Leaf proteome of wild-type Nipponbare rice (Oryza sativa) grown under short days (1 to 363 of 6177)

Leaves of wild-type Oryza sativa japonica cv. Nipponbare were harvested at dawn (Zeitgeber 0). The plants had grown for 30 days under long days (16 h light) and then for 15 more days under short days (10 h light). Nipponbare carries a functional HEADING DATE 1 (Hd1), a zinc-finger transcription factor in the photoperiodic flowering pathway. Hd1 delays flowering under long days and promotes it under short days.

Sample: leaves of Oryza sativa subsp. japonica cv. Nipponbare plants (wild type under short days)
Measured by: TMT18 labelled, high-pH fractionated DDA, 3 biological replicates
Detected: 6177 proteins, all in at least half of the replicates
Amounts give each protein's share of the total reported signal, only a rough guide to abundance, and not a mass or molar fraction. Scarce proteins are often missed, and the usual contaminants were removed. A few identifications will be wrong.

rank	gene	protein	share (%)
1	rbcL	Ribulose bisphosphate carboxylase large chain	9
2	Os12g0207600	Ribulose bisphosphate carboxylase large chain	8.2
3	Os10g0356000	Ribulose bisphosphate carboxylase large chain	7.4
4	Os01g0899425	ribulose-bisphosphate carboxylase	2.8
5	RBCS1	Ribulose bisphosphate carboxylase small subunit, chloroplastic 2	1.6
6	RBCS	Ribulose bisphosphate carboxylase small subunit, chloroplastic 1	1.6
7	Os05g0427800	Ribulose bisphosphate carboxylase large chain	1.5
8	Os04g0459500	Glyceraldehyde-3-phosphate dehydrogenase	1.1
9	OJ1528D07.7	Glyceraldehyde-3-phosphate dehydrogenase	0.8
10	ALDP	Fructose-bisphosphate aldolase, chloroplastic	0.7
11	Os07g0141400	Os07g0141400 protein	0.66
12	atpA	ATP synthase subunit alpha, chloroplastic	0.65
13	atpB	ATP synthase subunit beta, chloroplastic	0.54
14	Os10g0355800	ATP synthase subunit beta	0.46
15	GLU	Ferredoxin-dependent glutamate synthase, chloroplastic	0.45
16	Os01g0639900	Carbonic anhydrase	0.45
17	RCA	Ribulose bisphosphate carboxylase/oxygenase activase, chloroplastic	0.41
18	Os06g0133800	transketolase	0.35
19	LOC_Os03g52840	Serine hydroxymethyltransferase	0.35
20	GLO1	Glycolate oxidase 1	0.27
21	Os07g0108300	alanine transaminase	0.26
22	LFNR1	Ferredoxin--NADP reductase, leaf isozyme 1, chloroplastic	0.25
23	CLPC2	Chaperone protein ClpC2, chloroplastic	0.25
24	Os05g0496200	Phosphoglycerate kinase	0.25
25	Os06g0608700	Fructose-bisphosphate aldolase	0.23
26	CLPC1	Chaperone protein ClpC1, chloroplastic	0.21
27	Os04g0623800	Aminomethyltransferase	0.21
28	Os06g0114000	Os06g0114000 protein	0.2
29	GLO5	Glycolate oxidase 5	0.2
30	CATC	Catalase isozyme C	0.2
31	Os02g0101500	Os02g0101500 protein	0.2
32	GAPC2	Glyceraldehyde-3-phosphate dehydrogenase 2, cytosolic	0.19
33	HSP81-3	Heat shock protein 81-3	0.17
34	LFNR2	Ferredoxin--NADP reductase, leaf isozyme 2, chloroplastic	0.17
35	HSP81-2	Heat shock protein 81-2	0.17
36	REFA1	Elongation factor 1-alpha	0.17
37	GF14C	14-3-3-like protein GF14-C	0.17
38	Os01g0328700	Dihydrolipoyl dehydrogenase	0.16
39	GAPC3	Glyceraldehyde-3-phosphate dehydrogenase 3, cytosolic	0.16
40	Os04g0118400	Elongation factor	0.16
41	Os07g0545400	Probable histone H2A.2	0.16
42	GLYI-11	Lactoylglutathione lyase	0.16
43	Os04g0234600	Os04g0234600 protein	0.16
44	FBA3	Fructose-bisphosphate aldolase 3, cytoplasmic	0.15
45	Os02g0519900	Elongation factor 2	0.15
46	LOC_Os12g14070	70 kDa heat shock protein	0.15
47	Os05g0461400	Probable histone H2A.4	0.15
48	GF14E	14-3-3-like protein GF14-E	0.14
49	psbB	Photosystem II CP47 reaction center protein	0.14
50	GF14F	14-3-3-like protein GF14-F	0.14
51	GF14B	14-3-3-like protein GF14-B	0.14
52	HSP81-1	Heat shock protein 81-1	0.14
53	LOC_Os12g37260	Lipoxygenase	0.14
54	Os07g0513000	Os07g0513000 protein	0.14
55	LOC_Os12g23180	Os12g0420200 protein	0.13
56	GF14A	14-3-3-like protein GF14-A	0.13
57	LOC_Os11g47760	Heat shock cognate 70 kDa protein, putative, expressed	0.13
58	Os01g0978100	Cysteine synthase	0.13
59	psbC	Photosystem II CP43 reaction center protein	0.13
60	PETs	Polyprotein of EF-Ts, chloroplastic	0.13
61	H2B.3	Histone H2B.3	0.13
62	Os08g0427700	Probable histone H2A.3	0.12
63	Os07g0171100	Os07g0171100 protein	0.12
64	H2B.6	Histone H2B.6	0.12
65	Os11g0455500	Adenosylhomocysteinase	0.12
66	Os01g0501800	Os01g0501800 protein	0.12
67	LOC_Os03g56280	Malate dehydrogenase	0.12
68	LOC_Os03g60620	Heat shock cognate 70 kDa protein 2, putative, expressed	0.12
69	Os08g0502700	alanine--glyoxylate transaminase	0.12
70	H2B.2	Histone H2B.2	0.12
71	Os12g0438000	Probable histone H2A.7	0.12
72	Os05g0291700	Os05g0291700 protein	0.12
73	Os05g0460000	Os05g0460000 protein	0.12
74	Os12g0530000	Probable histone H2AXb	0.11
75	LOC_Os03g16860	70 kDa heat shock protein	0.11
76	Os01g0840100	70 kDa heat shock protein	0.11
77	FBA1	Fructose-bisphosphate aldolase 1, cytoplasmic	0.11
78	Os03g0162200	Probable histone H2A variant 1	0.11
79	Os12g0624000	5-methyltetrahydropteroyltriglutamate--homocysteine methyltransferase 2	0.11
80	H2B.9	Histone H2B.9	0.11
81	Os01g0502700	Probable histone H2A.5	0.11
82	Os05g0303000	Os05g0303000 protein	0.11
83	H2B1	Histone H2B.1	0.11
84	Os08g0366000	phosphoenolpyruvate carboxylase	0.11
85	Os04g0658300	Ribulose bisphosphate carboxylase/oxygenase activase, chloroplastic	0.11
86	Os05g0113900	Probable histone H2A.6	0.11
87	Os12g0623900	5-methyltetrahydropteroyltriglutamate--homocysteine methyltransferase 1	0.11
88	GF14D	14-3-3-like protein GF14-D	0.11
89	petA	Cytochrome f	0.11
90	GAPC1	Glyceraldehyde-3-phosphate dehydrogenase 1, cytosolic	0.11
91	H2B.11	Histone H2B.11	0.11
92	Os12g0104800	Clathrin heavy chain 2	0.1
93	Os08g0560900	Photosystem I reaction center subunit II, chloroplastic	0.1
94	Os07g0212200	Os07g0212200 protein	0.1
95	PPDK1	Pyruvate, phosphate dikinase 1, chloroplastic	0.1
96	LOC_Os03g36750	HAD-superfamily hydrolase, subfamily IA, variant 3 containing protein, expressed	0.1
97	Os01g0817700	phosphoglycerate mutase (2,3-diphosphoglycerate-independent)	0.099
98	CLPB2	Chaperone protein ClpB2, chloroplastic	0.099
99	Os10g0462900	60 kDa chaperonin	0.099
100	Os07g0544800	Oxygen-evolving enhancer protein 3, chloroplastic	0.099
101	RCABP89	Chlorophyll a-b binding protein, chloroplastic	0.098
102	RPL3B	60S ribosomal protein L3, putative, expressed	0.097
103	BAS1	2-Cys peroxiredoxin BAS1, chloroplastic	0.097
104	RPS27AA	Ubiquitin-ribosomal protein eS31z fusion protein	0.093
105	LOC_Os11g32260	Alpha-mannosidase	0.093
106	RPS27AB	Ubiquitin-ribosomal protein eS31y fusion protein	0.093
107	Os02g0169300	Phosphoglycerate kinase	0.091
108	Os10g0492000	Os10g0492000 protein	0.091
109	Os09g0315700	phosphoenolpyruvate carboxylase	0.09
110	Os01g0208700	phosphoenolpyruvate carboxylase	0.09
111	PSBS1	Photosystem II 22 kDa protein 1, chloroplastic	0.09
112	LOC_Os03g04970	Chaperonin	0.089
113	ACC2	Acetyl-CoA carboxylase 2	0.089
114	LOC_Os03g56670	Photosystem I reaction center subunit III	0.089
115	Os07g0180900	Os07g0180900 protein	0.088
116	Os01g0868900	Os01g0868900 protein	0.088
117	CFBP1	Fructose-1,6-bisphosphatase, cytosolic	0.087
118	Os10g0492300	Os10g0492300 protein	0.086
119	Os08g0120600	Fructose-bisphosphate aldolase	0.086
120	CAB2R	Chlorophyll a-b binding protein 2, chloroplastic	0.086
121	CAB1R	Chlorophyll a-b binding protein 1, chloroplastic	0.086
122	GLN2	Glutamine synthetase, chloroplastic	0.085
123	Os02g0797500	Aspartate aminotransferase	0.085
124	Os06g0716700	90 kDa heat shock protein	0.085
125	Os02g0102900	60 kDa chaperonin beta subunit	0.085
126	LOC_Os10g10244	Alanine--tRNA ligase	0.083
127	Os11g0148500	Pyruvate kinase 1, cytosolic	0.082
128	LOC_Os03g58470	Linker histone H1 and H5 family protein, expressed	0.082
129	Os01g0180800	70 kDa heat shock protein	0.082
130	Os06g0701100	Eukaryotic initiation factor 4A-1	0.082
131	RUB1	Ubiquitin-NEDD8-like protein RUB1	0.081
132	psbA	Photosystem II protein D1	0.08
133	psbD	Photosystem II D2 protein	0.079
134	Os04g0640700	Os04g0640700 protein	0.079
135	RPS19A	Small ribosomal subunit protein eS19	0.079
136	Os02g0729400	Os02g0729400 protein	0.077
137	CATA	Catalase isozyme A	0.076
138	LOC_Os03g50480	phosphoglucomutase (alpha-D-glucose-1,6-bisphosphate-dependent)	0.076
139	Os01g0962700	Peroxidase	0.076
140	GME-1	GDP-mannose 3,5-epimerase 1	0.076
141	PDIL1-1	Protein disulfide isomerase-like 1-1	0.075
142	PLD1	Phospholipase D alpha 1	0.075
143	Os02g0146600	Eukaryotic initiation factor 4A-3	0.075
144	RCABP69	Chlorophyll a-b binding protein, chloroplastic	0.075
145	GER5	Germin-like protein 8-14	0.074
146	Os01g0505400	2-hydroxyacyl-CoA lyase	0.074
147	Os01g0723400	Malic enzyme	0.073
148	Os04g0656100	Plasma membrane ATPase	0.073
149	Os01g0118000	Fructose-bisphosphate aldolase	0.073
150	Os04g0490800	Os04g0490800 protein	0.072
151	LTP	Non-specific lipid-transfer protein 1	0.072
152	Os04g0390000	oxoglutarate dehydrogenase (succinyl-transferring)	0.072
153	LOC_Os03g38000	40S ribosomal protein S3, putative, expressed	0.072
154	Os02g0830100	oligopeptidase A	0.071
155	Os08g0562100	malate dehydrogenase (NADP(+))	0.071
156	UGP	UTP--glucose-1-phosphate uridylyltransferase	0.071
157	Os04g0602100	Os04g0602100 protein	0.07
158	Os06g0729650	Photosystem II stability/assembly factor	0.07
159	H3	Histone H3.3	0.07
160	BIP1	Heat shock 70 kDa protein BIP1	0.069
161	LOC_Os12g17910	60 kDa chaperonin alpha subunit	0.068
162	atpF	ATP synthase subunit b, chloroplastic	0.068
163	Os07g0608500	Os07g0608500 protein	0.068
164	Os03g0859600	Os03g0859600 protein	0.068
165	Os02g0718900	ADP,ATP carrier protein, mitochondrial	0.067
166	Os02g0595700	Elongation factor Tu	0.067
167	Os01g0896500	Os01g0896500 protein	0.067
168	Os05g0482700	phosphoglycerate mutase (2,3-diphosphoglycerate-independent)	0.067
169	Os08g0562700	Puromycin-sensitive aminopeptidase	0.066
170	Os05g0382600	Os05g0382600 protein	0.066
171	Os02g0244700	phosphoenolpyruvate carboxylase	0.066
172	Os06g0118700	Os06g0118700 protein	0.066
173	LOC_Os03g53860	Glycosyl hydrolase family 3 N terminal domain containing protein, expressed	0.065
174	Os05g0573700	Ketol-acid reductoisomerase, chloroplastic	0.065
175	RCS3	Cysteine synthase	0.065
176	Os03g0790900	Probable aldehyde oxidase 2	0.064
177	Os02g0698000	Phosphoribulokinase	0.064
178	Os04g0533300	Os04g0533300 protein	0.062
179	Os12g0145700	Pyruvate kinase 2, cytosolic	0.062
180	Os08g0191100	Putative aconitate hydratase, cytoplasmic	0.062
181	DPE2	4-alpha-glucanotransferase DPE2	0.061
182	LOC_Os12g42550	Methyl-CpG binding domain containing protein, expressed	0.06
183	AGPL1	Glucose-1-phosphate adenylyltransferase large subunit 1, chloroplastic/amyloplastic	0.06
184	Os02g0591700	60S ribosomal protein L6	0.06
185	GME-2	GDP-mannose 3,5-epimerase 2	0.06
186	CATB	Catalase isozyme B	0.06
187	ISPG	4-hydroxy-3-methylbut-2-en-1-yl diphosphate synthase (ferredoxin), chloroplastic	0.059
188	Os02g0131300	ATP synthase	0.059
189	Os01g0382400	Os01g0382400 protein	0.059
190	Os02g0794700	Leucine aminopeptidase 2, chloroplastic	0.059
191	Os01g0652600	Ketol-acid reductoisomerase	0.059
192	Os09g0553900	Os09g0553900 protein	0.059
193	AGPS2	Glucose-1-phosphate adenylyltransferase small subunit 2, chloroplastic/amyloplastic/cytosolic	0.059
194	Os01g0720500	Chlorophyll a-b binding protein, chloroplastic	0.059
195	SPS1	Probable sucrose-phosphate synthase 1	0.059
196	LOC_Os03g04220	Glutathione S-transferase, N-terminal domain containing protein, expressed	0.058
197	Os06g0196300	Peroxiredoxin Q, chloroplastic	0.058
198	Os09g0537700	Os09g0537700 protein	0.058
199	FTSH2	ATP-dependent zinc metalloprotease FTSH 2, chloroplastic	0.058
200	LOC_Os10g11140	phosphoglucomutase (alpha-D-glucose-1,6-bisphosphate-dependent)	0.058
201	Os05g0302700	ADP/ATP translocase	0.058
202	Os10g0478200	Malate dehydrogenase, cytoplasmic	0.058
203	Os05g0477900	Non-specific lipid-transfer protein	0.058
204	Os05g0230900	Lactoylglutathione lyase	0.058
205	Os02g0634700	Carboxypeptidase	0.057
206	NMCP1A	Nuclear matrix constituent protein 1a	0.057
207	Os01g0682500	Os01g0682500 protein	0.057
208	LOC_Os03g04410	Aconitate hydratase	0.057
209	APX4	Probable L-ascorbate peroxidase 4, peroxisomal	0.056
210	TPP2	Tripeptidyl-peptidase 2	0.056
211	KMK0024M20.13	Os06g0157000 protein	0.056
212	LOC_Os03g02780	Histone H4	0.056
213	Os03g0251000	Os03g0251000 protein	0.055
214	G6PGH1	6-phosphogluconate dehydrogenase, decarboxylating 1	0.055
215	Os03g0815200	Probable methylenetetrahydrofolate reductase (NADH)	0.055
216	Cht4	Chitinase 4	0.055
217	Os01g0191200	Os01g0191200 protein	0.055
218	Os11g0115400	Non-specific lipid-transfer protein	0.054
219	Os02g0218200	Aminopeptidase M1-A	0.054
220	CRO1	Calreticulin	0.054
221	MDAR3	Monodehydroascorbate reductase 3, cytosolic	0.054
222	SUS2	Sucrose synthase 2	0.053
223	Os06g0611900	glycine dehydrogenase (aminomethyl-transferring)	0.053
224	PDX12	Probable pyridoxal 5'-phosphate synthase subunit PDX1.2	0.053
225	Os04g0677500	Pyruvate kinase	0.053
226	TRXM	Thioredoxin M5, chloroplastic	0.053
227	Os09g0535000	Os09g0535000 protein	0.053
228	Os01g0312500	Pectinesterase	0.052
229	Os03g0267300	Fructose-1,6-bisphosphatase, chloroplastic	0.052
230	Os01g0654500	Isocitrate dehydrogenase	0.052
231	Os05g0103200	Peptidyl-prolyl cis-trans isomerase	0.052
232	RPL5B	Large ribosomal subunit protein uL18y	0.051
233	CARB	Carbamoyl phosphate synthase arginine-specific large chain, chloroplastic	0.051
234	Os08g0234000	Os08g0234000 protein	0.051
235	Os08g0525600	peptidylprolyl isomerase	0.051
236	Os06g0662000	V-type proton ATPase catalytic subunit A	0.051
237	prx65	Peroxidase	0.051
238	rps7-A	Small ribosomal subunit protein uS7cz/uS7cy	0.051
239	PDX11	Probable pyridoxal 5'-phosphate synthase subunit PDX1.1	0.051
240	Os01g0851700	Alpha-1,4 glucan phosphorylase	0.051
241	Os02g0194700	Lipoxygenase	0.051
242	Os03g0711400	Coatomer subunit alpha-1	0.051
243	Os06g0646500	Os06g0646500 protein	0.051
244	Os07g0570700	Ribosome-recycling factor, chloroplastic	0.05
245	RPL5A	Large ribosomal subunit protein uL18z	0.05
246	Act	Actin	0.05
247	Os08g0379400	Os08g0379400 protein	0.05
248	Os04g0165700	Cysteine synthase	0.05
249	Os06g0668200	Phosphoglycerate kinase	0.05
250	Os04g0435700	Os04g0435700 protein	0.05
251	Os06g0105400	Acetyltransferase component of pyruvate dehydrogenase complex	0.049
252	CPX	Oxygen-dependent coproporphyrinogen-III oxidase, chloroplastic	0.049
253	Os06g0256500	Glucose-6-phosphate isomerase, cytosolic B	0.049
254	Os03g0796501	Os03g0796501 protein	0.049
255	Os01g0758300	phosphoenolpyruvate carboxylase	0.049
256	Os02g0739600	Pyruvate dehydrogenase E1 component subunit alpha-1, mitochondrial	0.049
257	Os03g0733400	Zinc finger BED domain-containing protein RICESLEEPER 2	0.049
258	Os05g0503300	assimilatory sulfite reductase (ferredoxin)	0.048
259	Os01g0723000	Os01g0723000 protein	0.048
260	Os02g0621700	Succinate--CoA ligase [ADP-forming] subunit beta, mitochondrial	0.048
261	Os02g0774300	Os02g0774300 protein	0.048
262	LOC_Os12g38000	60S ribosomal protein L2	0.048
263	Os01g0926300	transaldolase	0.048
264	Os04g0266900	transketolase	0.048
265	ZIP1	Magnesium-protoporphyrin IX monomethyl ester [oxidative] cyclase	0.047
266	PNP1	Probable polyribonucleotide nucleotidyltransferase 1, chloroplastic	0.047
267	Os02g0822600	50S ribosomal protein L9, chloroplastic	0.047
268	Aldh2b	Aldehyde dehydrogenase ALDH2b	0.047
269	SPP2	Sucrose-phosphatase 2	0.047
270	ACC1	Acetyl-CoA carboxylase 1	0.047
271	Os06g0498400	Os06g0498400 protein	0.047
272	a2	Plasma membrane ATPase	0.047
273	Os09g0127800	Coatomer subunit alpha-3	0.047
274	OJ1120_B07.121	Polyadenylate-binding protein	0.047
275	LOC_Os03g06740	Glutathione reductase	0.046
276	TPR1	Protein TPR1	0.046
277	THF1	Protein THYLAKOID FORMATION1, chloroplastic	0.046
278	Os07g0691200	Os07g0691200 protein	0.045
279	Os03g0776000	Glucose-6-phosphate isomerase, cytosolic A	0.045
280	Os07g0410100	Acetyltransferase component of pyruvate dehydrogenase complex	0.045
281	PAG1	Proteasome subunit alpha type-3	0.045
282	RPL7A-2	Large ribosomal subunit protein eL8y	0.045
283	Os08g0440800	Os08g0440800 protein	0.045
284	LOC_Os12g07110	4-coumarate--CoA ligase	0.045
285	Os04g0605900	Os04g0605900 protein	0.045
286	prx16	Peroxidase	0.045
287	P0660F12.19	Beta 1,3-glucanase	0.045
288	Os07g0695800	oxoglutarate dehydrogenase (succinyl-transferring)	0.045
289	ENO1	Enolase	0.044
290	Os06g0594100	3-hydroxyisobutyryl-CoA hydrolase	0.044
291	Os05g0418000	Guanosine nucleotide diphosphate dissociation inhibitor	0.044
292	Os09g0115400	Polyadenylate-binding protein	0.044
293	Os04g0683700	4-coumarate--CoA ligase	0.044
294	Os10g0415600	Acylamino-acid-releasing enzyme 1	0.044
295	Os01g0357100	Ferredoxin--nitrite reductase, chloroplastic	0.044
296	Os06g0728000	HMG protein	0.044
297	LOC_Os03g58050	40S ribosomal protein S18, putative, expressed	0.044
298	ACT2	Actin-2	0.043
299	Os05g0429400	Os05g0429400 protein	0.043
300	Os02g0625500	Adenosine kinase	0.043
301	LOC_Os12g02330	Non-specific lipid-transfer protein	0.043
302	PAL	Phenylalanine ammonia-lyase	0.043
303	Os04g0349500	40S ribosomal protein S8	0.043
304	Os02g0644100	Os02g0644100 protein	0.043
305	Os08g0503200	glycerophosphodiester phosphodiesterase	0.043
306	DJA7A	Chaperone protein dnaJ A7A, chloroplastic	0.043
307	TPR3	Protein TPR3	0.042
308	Os01g0358400	40S ribosomal protein S4	0.042
309	OJA1212_C06.23	Acetyltransferase component of pyruvate dehydrogenase complex	0.042
310	Os05g0350500	Os05g0350500 protein	0.042
311	Os07g0577700	Succinate--CoA ligase [ADP-forming] subunit alpha, mitochondrial	0.042
312	GLN1-1	Glutamine synthetase cytosolic isozyme 1-1	0.042
313	LOC_Os03g11410	Mitochondrial processing peptidase beta subunit, mitochondrial, putative, expressed	0.042
314	RCS1	Cysteine synthase	0.042
315	LOC_Os03g53800	Glycosyl hydrolase family 3 N terminal domain containing protein, expressed	0.042
316	UAM1	UDP-arabinopyranose mutase 1	0.042
317	LOC_Os03g05730	Cell division cycle protein 48, putative, expressed	0.042
318	LOC_Os11g38260	Harpin binding protein 1, putative, expressed	0.042
319	NPP1	Purple acid phosphatase	0.041
320	Os04g0538100	Os04g0538100 protein	0.041
321	ACT7	Actin-7	0.041
322	LOC_Os11g42500	Dirigent protein	0.041
323	LOC_Os03g04240	glutathione transferase	0.041
324	GLO3	Glycolate oxidase 3	0.041
325	RPS3A	Small ribosomal subunit protein eS1	0.041
326	Os09g0538000	Os09g0538000 protein	0.041
327	Os05g0164100	Os05g0164100 protein	0.041
328	SPS4	Probable sucrose-phosphate synthase 4	0.041
329	Os06g0245800	Alanine--tRNA ligase, chloroplastic/mitochondrial	0.041
330	KIN14L	Kinesin-like protein KIN-14L	0.04
331	Os05g0181000	Os05g0181000 protein	0.04
332	VIPP1	Membrane-associated protein VIPP1, chloroplastic	0.04
333	TUBA1	Tubulin alpha-1 chain	0.04
334	Os01g0372700	asparagine--tRNA ligase	0.04
335	Os08g0545200	cinnamyl-alcohol dehydrogenase	0.04
336	Os02g0121300	Peptidyl-prolyl cis-trans isomerase	0.04
337	P0468H06.14-1	peptidylprolyl isomerase	0.04
338	RPT1A	26S proteasome regulatory subunit 7A	0.04
339	Os02g0220500	Elongation factor 1-gamma 2	0.039
340	SPS5	Probable sucrose-phosphate synthase 5	0.039
341	ACT1	Actin-1	0.039
342	Os01g0233000	Salt stress root protein RS1	0.039
343	FTSH1	ATP-dependent zinc metalloprotease FTSH 1, chloroplastic	0.039
344	CHLH	Magnesium-chelatase subunit ChlH, chloroplastic	0.039
345	TPI	Triosephosphate isomerase, cytosolic	0.039
346	PHOT2	Phototropin-2	0.039
347	LOC_Os03g41510	Os03g0611200 protein	0.039
348	Os01g0655800	Long-chain-fatty-acid--CoA ligase	0.039
349	TPR2	Protein TOPLESS-RELATED PROTEIN 2	0.039
350	Os05g0388600	Os05g0388600 protein	0.039
351	Os04g0270100	Os04g0270100 protein	0.038
352	RIC1	Ras-related protein RIC1	0.038
353	DCD1	D-cysteine desulfhydrase 1, mitochondrial	0.038
354	Os02g0767500	Mitochondrial phosphate transporter	0.038
355	MDAR4	Monodehydroascorbate reductase 4, cytosolic	0.038
356	Os02g0167700	Os02g0167700 protein	0.038
357	Os08g0288200	Probable adenylate kinase 5, chloroplastic	0.038
358	Cht5	Chitinase 5	0.038
359	Os01g0659200	Os01g0659200 protein	0.038
360	MFP	Peroxisomal fatty acid beta-oxidation multifunctional protein	0.038
361	Os04g0485300	Glucose-6-phosphate 1-dehydrogenase	0.038
362	ACT3	Actin-3	0.038
363	Os02g0287000	40S ribosomal protein S3a	0.037

Rubisco large and small subunits lead the list, several times over, because multiple entries share peptides. Calvin–Benson cycle enzymes (aldolase, transketolase, phosphoglycerate kinase, Rubisco activase) and photorespiratory enzymes (glycolate oxidase, serine hydroxymethyltransferase, aminomethyltransferase, catalase) follow close behind, as expected for photosynthetically active leaf tissue.